## Homo sapiens RETREG2 Reticulophagy regulator 2 [Q8NC44]

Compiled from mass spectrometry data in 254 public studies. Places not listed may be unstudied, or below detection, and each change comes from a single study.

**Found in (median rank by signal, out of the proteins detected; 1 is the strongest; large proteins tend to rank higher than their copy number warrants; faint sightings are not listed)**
- K029A cells  rank 1200 of 6600 (1 study)
- cultured adipocytes  rank 1600 of 6000 (1 study)
- mammary xenograft tumor (Homo sapiens with Mus musculus)  rank 1900 of 8100 (1 study)
- telencephalic organoids  rank 1700 of 5900 (1 study)
- sperm  rank 2000 of 6300 (2 studies, 1400 to 2700)
- jejunal enteroids  rank 2100 of 6700 (1 study)
- LGG275 astrocytoma cells  rank 2000 of 5300 (1 study)
- hTERT-BJ-5ta fibroblasts  rank 1400 of 2300 (1 study)
- midbrain organoids  rank 1400 of 2500 (1 study)
- motor cortex  rank 1700 of 3000 (1 study)
- cerebellum  rank 1700 of 2900 (1 study)
- frontal cortex  rank 1900 of 3700 (1 study)
- parietal cortex  rank 2000 of 3700 (1 study)
- MNT-1 cells  rank 2500 of 5800 (2 studies, 1700 to 3300)
- hepatic stellate cells  rank 2600 of 6400 (1 study)
- jejunal enterocytes  rank 2600 of 6200 (1 study)
- BEAS-2B cells  rank 2500 of 5200 (2 studies, 1500 to 3400)
- sensorimotor cortex  rank 2000 of 3200 (1 study)
- skin mast cells  rank 1900 of 2900 (1 study)
- substantia nigra  rank 2500 of 5000 (2 studies, 1800 to 3200)
- temporal cortex  rank 2500 of 4800 (2 studies, 2200 to 2700)
- bile duct  rank 2400 of 4600 (1 study)
- endothelial colony forming cells  rank 3200 of 8300 (1 study)
- melanoma tumor  rank 1900 of 2700 (1 study)
- iPSC-derived neurons  rank 3100 of 7600 (2 studies, 3100 to 3200)
- perirhinal cortex  rank 2600 of 4900 (1 study)
- Caco-2 cells  rank 2700 of 5200 (1 study)
- jejunal mucosa  rank 3000 of 6400 (1 study)
- monocytes  rank 2300 of 3900 (1 study)
- neurons  rank 2800 of 5800 (1 study)
- CD4+ T cells  rank 3300 of 7700 (1 study)
- cortical organoids  rank 2800 of 5400 (2 studies, 2400 to 3200)
- hippocampus  rank 2600 of 4700 (2 studies, 2300 to 2900)
- liver sinusoidal endothelial cells  rank 3200 of 6800 (1 study)
- double-positive cells  rank 2900 of 5800 (1 study)
- bone marrow stromal stem cells  rank 2300 of 3700 (1 study)
- 1321N1 cells  rank 4000 of 11000 (1 study)
- intestinal organoid monolayers (Homo sapiens with microbial community)  rank 3100 of 6300 (1 study)
- prostate cancer cells  rank 3800 of 9600 (1 study)
- blood outgrowth endothelial cells  rank 3600 of 8300 (1 study)
- blood  rank 2300 of 3400 (1 study)
- middle temporal gyrus  rank 2200 of 3200 (1 study)
- CA1 region of hippocampus  rank 2900 of 5300 (1 study)
- occipital cortex  rank 2400 of 3800 (1 study)
- high-grade glioma  rank 2700 of 4600 (1 study)
- monocyte-derived macrophages  rank 3000 of 5700 (5 studies, 2000 to 3900)
- HepAD38 cells  rank 2600 of 4400 (1 study)
- hepatocyte spheroids  rank 2400 of 3700 (1 study)
- entorhinal cortex  rank 2800 of 4800 (1 study)
- liver  rank 3000 of 5400 (6 studies, 1200 to 5000)
- macrophages  rank 2500 of 3900 (1 study)
- liver endothelial cells  rank 3700 of 8400 (1 study)
- primary hepatocytes  rank 3000 of 5400 (2 studies, 2500 to 3400)
- MIA PaCa-2 cells  rank 3400 of 6900 (2 studies, 2500 to 4300)
- skin organoid epidermis  rank 3500 of 7100 (1 study)
- cerebral cortex  rank 3100 of 5600 (3 studies, 2000 to 3500)
- MelJuSo cells  rank 3400 of 6700 (1 study)
- premotor cortex  rank 2500 of 3700 (1 study)
- hepatocytes  rank 2900 of 4800 (2 studies, 2800 to 3100)
- white matter  rank 3600 of 6900 (1 study)
- cardiac endothelial cells  rank 3900 of 8400 (1 study)
- fibroblasts  rank 3700 of 7600 (1 study)
- cultured breast cell line  rank 3600 of 6900 (1 study)
- patient-derived tumoroids  rank 3500 of 6600 (1 study)
- lung endothelial cells  rank 4000 of 8500 (1 study)
- iPSC-derived macrophages  rank 3500 of 6400 (2 studies, 2600 to 4400)
- iPSC-derived cardiomyocytes  rank 4000 of 8500 (2 studies, 3500 to 4500)
- iPSC-derived cortical neurons  rank 3000 of 4600 (1 study)
- cultured cancer cells  rank 4000 of 8300 (1 study)
- kidney endothelial cells  rank 4100 of 8500 (1 study)
- TT cells  rank 4000 of 8100 (1 study)
- iPSC-derived neuronal cells  rank 3900 of 7600 (1 study)
- peripheral blood mononuclear cells  rank 3400 of 5900 (1 study)
- iPSC-derived midbrain dopaminergic neurons  rank 3700 of 6800 (2 studies, 3400 to 3900)
- A549-ACE2 cells (Homo sapiens with Severe acute respiratory syndrome-related coronavirus)  rank 3400 of 5700 (1 study)
- neural progenitor cells  rank 3400 of 5700 (1 study)
- NCI-H660 cells  rank 4400 of 9500 (1 study)
- A375 cells  rank 3400 of 5800 (1 study)
- SaOS-2 cells  rank 3800 of 7000 (1 study)
- iPSC-derived astrocytes  rank 3800 of 6800 (3 studies, 3400 to 4700)
- T47D cells  rank 3500 of 5900 (1 study)
- SW1463 cells  rank 4300 of 8600 (1 study)
- organotypic epidermis  rank 3800 of 6700 (1 study)
- HepG2 cells  rank 4100 of 7800 (11 studies, middle half 3800 to 4400)
- GAMG cells  rank 4000 of 7400 (1 study)
- COR-L24 cells  rank 4300 of 8500 (1 study)
- brain endothelial cells  rank 4300 of 8500 (1 study)
- A549-ACE2 cells  rank 3500 of 5700 (1 study)
- THP-1 macrophages  rank 3500 of 5500 (1 study)
- blood neutrophils  rank 3200 of 4700 (2 studies, 2900 to 3500)
- microglia  rank 4000 of 7200 (1 study)
- HT-1080 cells  rank 4300 of 8200 (3 studies, 3300 to 4900)
- peripheral blood AML blasts  rank 3500 of 5500 (1 study)
- aortic endothelial cells  rank 4400 of 8600 (1 study)
- glioma stem cells  rank 4000 of 7000 (1 study)
- pancreatic islets  rank 4000 of 6900 (1 study)
- AML blasts  rank 3700 of 5800 (2 studies, 3500 to 3800)
- colon mucosa  rank 3400 of 4900 (1 study)
- peripheral blood leukemia cells  rank 3600 of 5600 (2 studies)
- A375R cells  rank 3600 of 5600 (1 study)
- A549-ACE2 cells (Homo sapiens with Severe acute respiratory syndrome coronavirus 2)  rank 3700 of 5700 (1 study)
- CD8+ CAR-T cells  rank 3900 of 6400 (1 study)
- OVCAR-3 cells  rank 4600 of 8700 (2 studies, 3800 to 5300)
- Hs 578T cells  rank 3700 of 5800 (1 study)
- kidney tubulointerstitium  rank 4000 of 6800 (1 study)
- valve interstitial cells  rank 4400 of 7600 (1 study)
- induced neurons  rank 4400 of 7600 (3 studies, 2800 to 6000)
- hTERT RPE-1 cells  rank 3700 of 5500 (2 studies, 2600 to 4900)
- hippocampal graft (Homo sapiens with Mus musculus)  rank 4500 of 7600 (1 study)
- bronchial epithelial cells  rank 3800 of 5500 (1 study)
- ovarian tumor  rank 4600 of 8100 (2 studies, 4200 to 5000)
- prefrontal cortex  rank 4700 of 8500 (1 study)
- germinal vesicle oocytes  rank 4000 of 6000 (1 study)
- U2OS cells  rank 4800 of 8700 (3 studies, 2900 to 6800)
- PANC-1 cells  rank 4400 of 7200 (2 studies, 3800 to 5000)
- pericytes (Homo sapiens with Human immunodeficiency virus 1 with Severe acute respiratory syndrome coronavirus 2)  rank 4200 of 6500 (1 study)
- SH-SY5Y cells  rank 4900 of 8700 (5 studies, 4700 to 6000)
- astrocytes  rank 3900 of 5600 (1 study)
- A549 cells (Homo sapiens with Influenza A virus)  rank 4800 of 8600 (1 study)
- kidney  rank 4200 of 6400 (1 study)
- NCI-H292 cells  rank 4000 of 6000 (1 study)
- liver metastasis  rank 4400 of 7000 (1 study)
- lentoid bodies  rank 4900 of 8700 (1 study)
- colon organoids  rank 4400 of 6800 (1 study)
- SU.86.86 cells  rank 4700 of 7900 (1 study)
- DAOY cells  rank 4400 of 7000 (1 study)
- BT-20 cells  rank 4800 of 8100 (1 study)
- MD55A3 cells  rank 4600 of 7700 (1 study)
- PC-3 cells  rank 4600 of 7500 (4 studies, 4000 to 5000)
- pericytes (Homo sapiens with Severe acute respiratory syndrome coronavirus 2)  rank 4300 of 6500 (1 study)
- iPSC-derived neural cells  rank 4900 of 8300 (1 study)
- HCT116 cells  rank 4800 of 7900 (6 studies, 2600 to 6100)
- HEK293 cells  rank 4800 of 7800 (8 studies, middle half 4600 to 5400)
- dermal fibroblasts  rank 4300 of 6400 (3 studies, 2600 to 4500)
- synovial membrane  rank 4500 of 7000 (1 study)
- DLD-1 cells  rank 5200 of 9300 (2 studies, 5000 to 5500)
- HMy2.C1R cells  rank 4800 of 7700 (1 study)
- leukemic stem/progenitor cells  rank 4800 of 7800 (1 study)
- OV231 cells  rank 4600 of 7200 (1 study)
- WM239A cells  rank 4600 of 7200 (1 study)
- NCI-H929 cells  rank 5000 of 8500 (1 study)
- mobilized peripheral blood CD34+ cells  rank 5000 of 8300 (1 study)
- MV4-11 cells  rank 4900 of 8100 (2 studies, 4200 to 5700)
- U-87 MG cells  rank 4900 of 7900 (2 studies, 4300 to 5400)
- A549 cells  rank 5000 of 8100 (5 studies, 3700 to 6300)
- iPSC-derived endothelial cells  rank 4500 of 6700 (1 study)
- T-ALL cells  rank 4800 of 7500 (1 study)
- iPSC-derived retinal pigment epithelium  rank 4800 of 7600 (1 study)
- HT-29 cells  rank 5400 of 9400 (2 studies, 4900 to 5900)
- MDA-MB-468 cells  rank 5800 of 11000 (1 study)
- medulloblastoma  rank 4900 of 7700 (2 studies, 4100 to 5700)
- pericytes  rank 4500 of 6500 (1 study)
- induced pluripotent stem cells  rank 5000 of 7900 (5 studies, 4100 to 6300)
- MCF7 and T47D cells  rank 4900 of 7400 (1 study)
- MCF7 cells  rank 5100 of 8300 (5 studies, 3500 to 5300)
- iPSC-derived astrocytes (Homo sapiens with JC polyomavirus)  rank 4900 of 7600 (1 study)
- RKO cells  rank 4900 of 7400 (1 study)
- placenta barrier model  rank 4800 of 7200 (1 study)
- Calu-3 cells  rank 4900 of 7400 (2 studies, 4900 to 5000)
- kidney tubular epithelial cells  rank 5500 of 9200 (1 study)
- HFFF2 cells (Homo sapiens with Human betaherpesvirus 5)  rank 4700 of 6800 (1 study)
- HUVEC  rank 5400 of 8900 (2 studies, 4400 to 6400)
- MEG-01 cells  rank 4900 of 7400 (1 study)
- colon goblet cells  rank 4700 of 6800 (1 study)
- foreskin fibroblasts  rank 5000 of 7200 (1 study)
- lymphoma cell lines  rank 5600 of 9100 (1 study)
- A-498 cells  rank 5000 of 7400 (1 study)
- MDA-MB-231 cells  rank 5700 of 9300 (4 studies, 4800 to 6400)
- HEK293T cells  rank 5400 of 8600 (2 studies, 4600 to 6200)
- Calu-3 cells (Homo sapiens with Severe acute respiratory syndrome coronavirus 2)  rank 5100 of 7500 (2 studies)
- melanoma cells  rank 5100 of 7400 (1 study)
- Mast97 cells  rank 5500 of 8700 (1 study)
- LNCaP cells  rank 5700 of 8800 (1 study)
- embryonic stem cells  rank 5600 of 8400 (2 studies, 4900 to 6300)
- KCNR cells  rank 5800 of 8700 (1 study)
- JJN-3 cells  rank 5700 of 8400 (1 study)
- iPSC-derived dopaminergic neurons  rank 5800 of 8800 (1 study)
- MAST109 cells  rank 5900 of 8700 (1 study)
- SW480 cells  rank 5800 of 8500 (3 studies, 3000 to 6100)
- Huh7 cells  rank 6100 of 9000 (2 studies, 4800 to 7400)
- SK-MEL-28 cells  rank 6700 of 11000 (1 study)
- LS180 cells  rank 6800 of 11000 (1 study)

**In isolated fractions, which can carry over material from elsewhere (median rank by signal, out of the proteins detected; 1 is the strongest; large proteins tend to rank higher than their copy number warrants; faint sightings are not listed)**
- MDA-MB-231 cells, membranes  rank 990 of 4300 (1 study)
- neuroblastoma xenograft, plasma membrane  rank 1100 of 4400 (1 study)
- glioblastoma cells, mitochondria-associated membranes  rank 1900 of 7500 (1 study)

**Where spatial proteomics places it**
- endoplasmic reticulum  HEK293 cells, SGBS adipocytes, iNeurons
- nuclear outer membrane-endoplasmic reticulum membrane network  HEK293 cells

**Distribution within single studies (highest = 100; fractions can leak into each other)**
- biliary tract cancer cell lines 100, central nervous system cancer cell lines 70, prostate cancer cell lines 60, thyroid cancer cells 56, down to haematopoietic and lymphoid cancer cell lines 31
- MDA-MB-157 cells 100, HCC1419 cells 74, MCF7 cells 65, HCC38 cells 62, down to CAL-51 cells 42
- TT cells 100, COR-L24 cells 87, SU.86.86 cells 52, KYSE-270 cells 26
- fractions of neural stem cells: cytosol 100, whole 76, nucleus 32
- MOLM-16 cells 100, K562 cells 38, NOMO-1 cells 36
- fractions of HEK293T cells: REEP5-positive ER membrane vesicles 100, microsomes 9, whole 5
- fractions of MDA-MB-231 cells: motile vesicles 100, blebbisomes 67, large extracellular vesicles 62, small extracellular vesicles 12

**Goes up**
- osteogenic induction for 14 days vs growth medium (day 0), mock control cells [human ASC/TERT1 adipose-derived mesenchymal stem cells carrying an empty vector]: 2.5× (n=3)
- day 70 vs day 0 of differentiation [human cerebral organoids derived from stem cells]: 1.6× (n=4)
- day 120 vs day 0 of differentiation [human cerebral organoids derived from stem cells]: 1.7× (n=4)
- Torin plus ATR inhibitor vs Torin alone [cultured human cells (FamB set)]: 1.8× (n=4)
- embryoid body differentiation vs undifferentiated stem cells [embryoid bodies differentiated from human HS980 embryonic stem cells vs human HS980 embryonic stem cells]: 1.6× (n=3)
- chloroquine vs untreated [human Hap1 cells]: 2.4× (n=2)
- gefitinib-resistant HCC827/GR vs parental HCC827 [human HCC827 lung adenocarcinoma cells]: 6× (n=3)
- COX6B1 knockout vs wild type [human HEK293 cells]: 1.6× (n=3)
- chronic heat stress 39 °C for 4 days vs 37 °C, Hsp90α knockout [human HEK293T cells]: 1.7× (n=3)
- Torin2 (24 h) vs DMSO [human HMC3 microglial cells]: 1.7× (n=3)
- RSL3 vs vehicle (DMSO) [human HT-1080 fibrosarcoma cells]: 1.3× (n=3)
- PSTK knockout vs wild type [human HT-1080 cells]: 1.5× (n=5)
- Ngn2-induced neurons (18 days) vs hiPSCs [human hiPSC-derived Ngn2-induced neurons vs human hiPSCs]: 2.3× (n=2)
- day 8 vs day 0 of neuronal differentiation [H9 human embryonic stem cells differentiating into induced neurons by NGN2 induction]: 1.4× (n=2)
- day 10 vs day 0 of neuronal differentiation [H9 human embryonic stem cells differentiating into induced neurons by NGN2 induction]: 1.7× (n=2)
- day 12 vs day 0 of neuronal differentiation [H9 human embryonic stem cells differentiating into induced neurons by NGN2 induction]: 1.9× (n=2)
- ATG12 knockout vs wild type [day-12 induced neurons derived from human H9 embryonic stem cells]: 1.4× (n=3)
- ATG12 knockout vs wild type [human H9 embryonic stem cell-derived induced neurons at day 20 of differentiation]: 1.6× (n=4)
- day 7 of neuronal induction vs undifferentiated iPSCs [human iPSC-derived cells carrying doxycycline-inducible NGN2, cultured feeder-free]: 2.3× (n=3)
- day 14 of neuronal induction vs undifferentiated iPSCs [human iPSC-derived cells carrying doxycycline-inducible NGN2, cultured feeder-free]: 2.5× (n=3)
- day 17 of differentiation vs day 0 [human induced pluripotent stem cells differentiated into keratinocytes in culture]: 1.6× (n=5)
- day 7 of differentiation vs day 0 iPSCs [human Ff-I01 iPSCs differentiated into hepatocyte-like cells in 2D culture]: 1.8× (n=3)
- day 11 of differentiation vs day 0 iPSCs [human Ff-I01 iPSCs differentiated into hepatocyte-like cells in 2D culture]: 1.4× (n=3)
- day 13 of differentiation vs day 0 iPSCs [human Ff-I01 iPSCs differentiated into hepatocyte-like cells in 2D culture]: 2.3× (n=3)
- day 17 of differentiation vs day 0 iPSCs [human Ff-I01 iPSCs differentiated into hepatocyte-like cells in 2D culture]: 3× (n=2)
- day 21 of differentiation vs day 0 iPSCs [human Ff-I01 iPSCs differentiated into hepatocyte-like cells in 2D culture]: 2.5× (n=3)
- pitavastatin (24 h) vs DMSO, in BRAF-inhibitor resistant cells [human K029A melanoma cells]: 1.3× (n=3)
- CDS2 knockout vs control sgRNA [human K562 leukemia cells]: 1.7× (n=4)
- 10 nM R1881 vs ethanol vehicle [human LNCaP cells grown in charcoal-stripped serum medium]: 2× (n=3)
- compound T (48 h) vs DMSO [human LNCaP cells]: 1.6× (n=3)
- day 15 of differentiation vs day 0, wild type [human LUHMES cells differentiated towards neurons in culture]: 6.1× (n=3)
- CL1-5 cell line vs CL1-0 cell line [membrane proteins from human lung adenocarcinoma cell lines]: 1.8× (n=3)
- STARD7 shRNA knockdown vs control shRNA [human MCF7 breast cancer cells]: 1.6× (n=3)
- palbociclib (7 days) vs DMSO, in serum-containing medium [human MDA-MB-231 breast cancer cells]: 1.4× (n=2)
- palbociclib (7 days) vs DMSO, serum-free medium for the last 24 h [human MDA-MB-231 breast cancer cells]: 1.4× (n=3)
- E14 (1 µM, 18 h) vs DMSO [human MM.1S multiple myeloma cells]: 2.3× (n=4)
- doxycycline-induced CDS2 knockout vs DMSO vehicle [human OMM2.5 uveal melanoma cells expressing Cas9 with a doxycycline-inducible CDS2 sgRNA]: 1.6× (n=3)
- PRLX-93936 (500 nM, 10 h) vs DMSO [human PANC-1 pancreatic cancer cells]: 1.6× (n=3)
- 500 nM brequinar (7 days) vs DMSO [human PaTu-8902 pancreatic cancer cells]: 1.7× (n=3)
- 5 uM brequinar (7 days) vs DMSO [human PaTu-8902 pancreatic cancer cells]: 1.9× (n=3)
- PC3 prostate cancer cells vs benign RWPE-1 cells, both in MEM [human PC3 prostate cancer cells vs human RWPE-1 benign prostate epithelial cells]: 2.2× (n=3)
- differentiated vs undifferentiated, wild type [human SH-SY5Y neuroblastoma cells]: 1.5× (n=3)
- retinoic acid in 10% FBS for 6 days vs undifferentiated [human SH-SY5Y neuroblastoma cells]: 5.8× (n=3)
- retinoic acid then retinoic acid plus TPA in 10% FBS for 6 days vs undifferentiated [human SH-SY5Y neuroblastoma cells]: 4.2× (n=3)
- retinoic acid in 3% FBS for 6 days vs undifferentiated [human SH-SY5Y neuroblastoma cells]: 3.4× (n=3)
- differentiation for 10 days vs undifferentiated, wild type [human SH-SY5Y neuroblastoma cells]: 2× (n=3)

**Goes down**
- CR-1-31-B (10 nM, 36 h) vs DMSO [BRAF-inhibitor-resistant human A375R melanoma cells selected with PLX4032]: 2× (n=4)
- EBV infection (2 days) vs uninfected [primary B cells isolated from human peripheral blood and cultured]: 1.5× (n=3)
- EBV infection (4 days) vs uninfected [primary B cells isolated from human peripheral blood and cultured]: 1.7× (n=3)
- NDUFB10 knockout vs wild type [human HEK293T cells]: 1.7× (n=3)
- cysteine-free medium vs complete medium (24 h) [human HEK293T cells]: 1.7× (n=4)
- FAM134A/C double knockout vs wild type [day-12 induced neurons derived from human H9 embryonic stem cells]: 6× (n=3)
- FAM134A/B/C triple knockout vs wild type [day-12 induced neurons derived from human H9 embryonic stem cells]: 6.3× (n=3)
- FAM134A/B/C and TEX264 quadruple knockout vs wild type [day-12 induced neurons derived from human H9 embryonic stem cells]: 5.9× (n=3)
- FAM134A/B/C, TEX264 and CCPG1 quintuple knockout vs wild type [day-12 induced neurons derived from human H9 embryonic stem cells]: 4.6× (n=3)
- iPSC 201B7 vs parental dermal fibroblasts [human induced pluripotent stem cells 201B7 vs human dermal fibroblasts HDF1388 in culture]: 2.2× (n=3)
- chronic BRAF-inhibitor resistant vs parental, both DMSO-treated [human K029A melanoma cells]: 3.7× (n=3)
- day 10 vs day 1 of differentiation, without IGF1 [primary human myotubes differentiated in culture from skeletal muscle myoblasts in serum-free medium]: 1.6× (n=4)
- hypospermatogenesis vs obstructive azoospermia with normal spermatogenesis [formalin-fixed paraffin-embedded testis biopsies from men with azoospermia]: 3.2× (n=9)
- Sertoli cell only syndrome vs obstructive azoospermia with normal spermatogenesis [formalin-fixed paraffin-embedded testis biopsies from men with azoospermia]: 14× (n=9)

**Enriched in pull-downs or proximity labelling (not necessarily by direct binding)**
- FLAG-GABARAPL1 pull-down vs control [anti-FLAG pull-downs from human HEK293T cells]: quantified only in GABARAPL1 WT (n=2)
- HILPDA-TurboID pull-down vs NES-TurboID pull-down [streptavidin pull-downs from human RCC4 clear cell renal carcinoma cells expressing TurboID fusions]: quantified only in HILPDA bait (n=2)

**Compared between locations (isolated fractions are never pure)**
- membrane/organelle fraction vs cytosol, resting cells [Homo sapiens CD4+ T cells]: 5.7× higher (n=3)
- neurites vs somata, wild-type ZNF804A [Homo sapiens iPSC-derived cortical neurons]: 2.2× lower (n=5)
- CD44-negative GLAST-negative oligodendrocyte-like cells vs CD44-positive GLAST-positive astrocyte-like cells [sorted cells of the IDH1-mutant astrocytoma-derived line LGG275 after growth factor withdrawal]: 1.9× lower (n=3)
- MoVes vs small EVs [extracellular vesicles from human MDA-MB-231 breast cancer cells]: 8.9× higher (n=3)
- nucleus vs whole cell input [human neural stem cells]: 2.2× lower (n=4)
- nucleus vs cytosol [human neural stem cells]: 2.8× lower (n=4)
- hSYN1::dTomato+ neurons vs SOX2::EGFP+ progenitors at day 90 [Homo sapiens]: 1.4× higher (n=3)
- hSYN1::dTomato+ neurons vs SOX2::EGFP+ progenitors at day 120 [Homo sapiens]: 1.5× higher (n=3)

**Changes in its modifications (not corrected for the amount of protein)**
- S138 phosphorylation (Q8NC44): CT45 siRNA vs control siRNA, carboplatin [human 59M ovarian cancer cells]: 2.1× higher (n=4)
- S138 phosphorylation (Q8NC44): 10% serum (10 min) vs untreated [human cardiac myocytes (HCM) in culture]: 1.6× higher (n=4)
- S281 phosphorylation (Q8NC44): CRP-XL (10 µg/ml, 5 min) vs resting [washed blood platelets from healthy adult volunteers]: 1.4× lower (n=5)
- S281 phosphorylation (Q8NC44): copanlisib plus subasumstat (24 h) vs vehicle control (24 h) [human pancreatic ductal adenocarcinoma cells]: 1.6× higher (n=3)
- S283 phosphorylation (Q8NC44): CRP-XL (10 µg/ml, 5 min) vs resting [washed blood platelets from healthy adult volunteers]: 1.3× lower (n=5)
- S283 phosphorylation (Q8NC44): cisplatin for 24 h vs untreated, V5-CT45 cells [human OVCAR5 ovarian cancer cells]: 4.3× higher (n=4)
- S337 phosphorylation (Q8NC44): CT45 siRNA vs control siRNA, carboplatin [human 59M ovarian cancer cells]: quantified only in siCT45 carboplatin (n=4)
- S344 phosphorylation (Q8NC44): 10 µM L41 (72 h) vs untreated [human U251 glioblastoma cells]: 4.1× higher (n=4)
- S347 phosphorylation (Q8NC44): 10 µM L41 (72 h) vs untreated [human U251 glioblastoma cells]: 2.5× higher (n=4)
- S379 phosphorylation (Q8NC44): HBSS starvation (1 h) vs fed DMEM [human A549 cells]: 2.1× lower (n=6)
- S385 phosphorylation (Q8NC44): CRP-XL (10 µg/ml, 5 min) vs resting [washed blood platelets from healthy adult volunteers]: 1.3× lower (n=5)
- S385 phosphorylation (Q8NC44): DYRK1A(WT)-SFB overexpression vs parental [human RPE-1 retinal pigment epithelial cells]: 1.4× higher (n=4)
- S385 phosphorylation (Q8NC44): kinase-dead DYRK1A(K188R)-SFB vs wild-type DYRK1A-SFB overexpression [human RPE-1 retinal pigment epithelial cells]: 1.4× lower (n=4)
- S402 phosphorylation (Q8NC44): 10% serum (10 min) vs untreated [human ML-1 cells]: 5.7× higher (n=4)
- T279 phosphorylation (Q8NC44): CRP-XL (10 µg/ml, 5 min) vs resting [washed blood platelets from healthy adult volunteers]: 1.3× lower (n=5)
- T279 phosphorylation (Q8NC44): copanlisib plus subasumstat (24 h) vs vehicle control (24 h) [human pancreatic ductal adenocarcinoma cells]: 1.6× higher (n=3)
- T279 and/or S281 phosphorylation (Q8NC44): 2 µM rosiglitazone vs solvent control [differentiated human SGBS adipocytes at day 12]: 1.9× higher (n=4)
- T329 phosphorylation (Q8NC44): CRP-XL (10 µg/ml, 5 min) vs resting [washed blood platelets from healthy adult volunteers]: 1.3× lower (n=5)
- T329 phosphorylation (Q8NC44): 2 µM rosiglitazone vs solvent control [differentiated human SGBS adipocytes at day 12]: 1.7× higher (n=4)
- T329 phosphorylation (Q8NC44): differentiated adipocytes (solvent) vs preadipocytes [differentiated human SGBS adipocytes at day 12 vs human SGBS preadipocytes]: 6.6× higher (n=4)
- T330 phosphorylation (Q8NC44): 10% serum (10 min) vs untreated [human HaCaT cells]: 75× lower (n=4)
- T330 phosphorylation (Q8NC44): DYRK1B-SFB overexpression (doxycycline, 36 h) vs DYRK1B control line [human RPE1 epithelial cells]: 1.7× lower (n=2)
- T334 phosphorylation (Q8NC44): CT45 siRNA vs control siRNA, carboplatin [human 59M ovarian cancer cells]: quantified only in siCT45 carboplatin (n=4)
- T334 phosphorylation (Q8NC44): CRP-XL (10 µg/ml, 5 min) vs resting [washed blood platelets from healthy adult volunteers]: 1.4× lower (n=5)